## APOBEC1 complementation factor (a1cf) in Danio rerio

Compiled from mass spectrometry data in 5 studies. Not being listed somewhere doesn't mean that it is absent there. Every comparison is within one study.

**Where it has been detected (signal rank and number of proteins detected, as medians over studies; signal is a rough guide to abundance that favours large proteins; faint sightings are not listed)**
- liver  #300 of 3000 (2 studies, 250 to 360)
- gastrointestinal tract  #1000 of 1700 (1 study)
- larva  #2300 of 6000 (1 study)
- embryo  #3200 of 7700 (1 study)